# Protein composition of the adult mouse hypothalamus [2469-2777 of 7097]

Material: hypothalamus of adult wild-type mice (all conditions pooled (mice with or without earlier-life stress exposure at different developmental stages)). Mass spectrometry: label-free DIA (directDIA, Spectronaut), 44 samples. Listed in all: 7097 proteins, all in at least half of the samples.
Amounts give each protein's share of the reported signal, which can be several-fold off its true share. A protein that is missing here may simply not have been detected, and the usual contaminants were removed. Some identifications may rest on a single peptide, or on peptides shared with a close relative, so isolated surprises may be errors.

rank	gene	amount (ppm)
2469	Wnk2	47
2470	Oxsm	47
2471	Cyth2	47
2472	Fxn	47
2473	Lrrc40	47
2474	Wdr44	47
2475	Apob	47
2476	Rars2	47
2477	Cdc42se2	47
2478	Arfip1	47
2479	Rftn2	47
2480	Acss2	47
2481	Erh	47
2482	Mapre2	47
2483	Ptpn5	47
2484	Faah	47
2485	Dnajc19	47
2486	Ctsl	47
2487	Phyhipl	47
2488	Armcx3	47
2489	Gmds	47
2490	Naa10	47
2491	Capn5	47
2492	Agpat1	47
2493	Lin7c	46
2494	Hccs	46
2495	Trappc9	46
2496	Ccdc22	46
2497	Cbr4	46
2498	Tsc2	46
2499	Ace	46
2500	Tnfaip8l3	46
2501	Fbl	46
2502	Syt3	46
2503	Trappc2	46
2504	Reps2	46
2505	Gfra1	46
2506	Urod	46
2507	Hcn1	46
2508	Dgkg	46
2509	Icam5	46
2510	Luc7l2	46
2511	Cfap36	46
2512	Abcf2	46
2513	Rgs10	46
2514	Thumpd1	46
2515	Ccdc136	46
2516	Nup93	46
2517	Zfy1	46
2518	Plscr3	46
2519	Inpp5f	46
2520	Pde4b	46
2521	Gria3	46
2522	Exoc3	46
2523	Nts	46
2524	Adgrg1	46
2525	Rpl32	46
2526	Tmem167a	46
2527	Sqor	46
2528	Sv2c	45
2529	Rfk	45
2530	Vwa5b1	45
2531	Bckdhb	45
2532	Rimbp2	45
2533	Uck1	45
2534	Gyg1	45
2535	Nudcd3	45
2536	Srsf4	45
2537	Numa1	45
2538	Tbca	45
2539	Dag1	45
2540	Dr1	45
2541	Gspt1	45
2542	Smcr8	45
2543	Plch2	45
2544	Nrxn2	45
2545	Rapgef6	45
2546	Skic8	45
2547	Fam177a1	45
2548	Synpo	45
2549	Carm1	45
2550	Sez6l	45
2551	Sdcbp	45
2552	Fyn	45
2553	Tomm40l	45
2554	Srp68	45
2555	Lnpep	45
2556	B630019K06Rik	45
2557	Nmt2	45
2558	Rpl24	45
2559	Aida	45
2560	Tbc1d9b	44
2561	Rab39b	44
2562	Rusf1	44
2563	Mrps17	44
2564	Slc9a6	44
2565	Timm10b	44
2566	Syt6	44
2567	Gpc6	44
2568	Crbn	44
2569	Nubpl	44
2570	Hectd1	44
2571	Fam98a	44
2572	Sort1	44
2573	Pitrm1	44
2574	Naa35	44
2575	Nf2	44
2576	Coro1b	44
2577	Fgb	44
2578	Nrn1	44
2579	Mrpl45	44
2580	Hnrnpul1	44
2581	Ccdc167	44
2582	Chga	44
2583	Prodh	44
2584	Rhot2	44
2585	Ankrd13d	44
2586	Gpx3	44
2587	Rapgef4	44
2588	Xpo5	44
2589	H1-1	44
2590	Pcbd2	44
2591	Dnah14	44
2592	Thumpd3	44
2593	Ap3s2	44
2594	Pigs	44
2595	Eif3d	44
2596	Jam3	43
2597	C2cd2l	43
2598	Zwint	43
2599	Chd5	43
2600	Ldhd	43
2601	Nlgn1	43
2602	Cdc23	43
2603	Aimp2	43
2604	Kdm1a	43
2605	Spg7	43
2606	Trappc2l	43
2607	Slc30a9	43
2608	Epdr1	43
2609	Dmd	43
2610	Rbx1	43
2611	Lbh	43
2612	Fbxo3	43
2613	Supv3l1	43
2614	Lclat1	43
2615	Kyat1	43
2616	Ptpre	43
2617	Abhd6	43
2618	Cbln1	43
2619	Ddx42	43
2620	Dnajb6	43
2621	Ptpn9	43
2622	Rbm17	43
2623	Trappc1	43
2624	Nudt9	43
2625	Dock9	43
2626	Podxl2	43
2627	Plin3	43
2628	Dennd10	43
2629	Nudt5	43
2630	Akt1s1	43
2631	Ap1s2	43
2632	Taco1	43
2633	Dda1	42
2634	Tdrp	42
2635	Clmn	42
2636	Camkk1	42
2637	Ccs	42
2638	Rmdn1	42
2639	Nudcd1	42
2640	Nrp1	42
2641	Rab11fip2	42
2642	Ghitm	42
2643	Dip2a	42
2644	Stx5	42
2645	Dnajb11	42
2646	Cfap418	42
2647	Shroom2	42
2648	Adcy6	42
2649	Pcsk2	42
2650	Rbfox1	42
2651	Fto	42
2652	Gfm1	42
2653	Ago2	42
2654	Fsd1l	42
2655	Erlin1	42
2656	Lgi3	42
2657	Rab8b	42
2658	Usp8	42
2659	Dcc	42
2660	Scn1a	42
2661	Araf	42
2662	Sh3glb1	42
2663	Ehd2	42
2664	Mtmr7	42
2665	Snrpd2	42
2666	Yes1	41
2667	Flad1	41
2668	Edc4	41
2669	Nt5m	41
2670	Spire1	41
2671	Cap1	41
2672	Gipc1	41
2673	Arl8a	41
2674	Zfyve1	41
2675	Sorbs2	41
2676	Trpv2	41
2677	Slc38a3	41
2678	Slc39a6	41
2679	Sez6l2	41
2680	Abracl	41
2681	Grpel1	41
2682	Gcc2	41
2683	Slc5a3	41
2684	Abcf3	41
2685	Cacna2d3	41
2686	Raly	41
2687	Cpd	41
2688	Prrt3	41
2689	Dzank1	41
2690	Itgav	41
2691	Iglon5	41
2692	Lrfn5	41
2693	Rexo2	41
2694	Padi2	41
2695	Sparc	41
2696	Mrps23	41
2697	Cyld	40
2698	Armc8	40
2699	Dazap1	40
2700	Susd2	40
2701	Cacna1e	40
2702	Retreg2	40
2703	Atat1	40
2704	Naa15	40
2705	Nrdc	40
2706	Pithd1	40
2707	Gucy1a2	40
2708	Sema4d	40
2709	Gfer	40
2710	Csnk1a1	40
2711	Fam171a2	40
2712	Tubgcp3	40
2713	Gpx1	40
2714	Pam16	40
2715	Mast1	40
2716	Capn1	40
2717	Tns1	40
2718	Urm1	40
2719	Asap1	40
2720	Ccdc177	40
2721	Ppp2r2d	40
2722	Wipf3	40
2723	Gm21854	40
2724	Slc25a10	40
2725	Grm7	40
2726	Lamp5	40
2727	Acan	40
2728	Tfip11	40
2729	Sf3b5	40
2730	H2az1/H2az2	40
2731	Avl9	40
2732	Ube2q1	40
2733	Tenm4	40
2734	Bet1	40
2735	Minar2	40
2736	Nme3	40
2737	Cnot1	39
2738	Klhl22	39
2739	Ado	39
2740	Abhd14b	39
2741	Lrsam1	39
2742	Arhgap6	39
2743	Esyt2	39
2744	Sephs1	39
2745	Akap9	39
2746	Gbe1	39
2747	Amfr	39
2748	Eif2b4	39
2749	Spon1	39
2750	Appl2	39
2751	Katnb1	39
2752	Thrap3	39
2753	Kif3a	39
2754	Crtc1	39
2755	Hectd3	39
2756	Ppp1r3f	39
2757	Stmn3	39
2758	Sec61g	39
2759	Pik3r4	39
2760	Rbm8a	39
2761	Scg5	39
2762	Camsap2	39
2763	Igbp1	39
2764	Ccdc93	39
2765	Csnk1d	39
2766	Fkbp5	39
2767	Gprasp1	39
2768	Lrrc4b	39
2769	Triap1	39
2770	Ift22	39
2771	Kifap3	39
2772	Optn	39
2773	Dnajc8	38
2774	Tpr	38
2775	Sema4b	38
2776	Ube4a	38
2777	Enho	38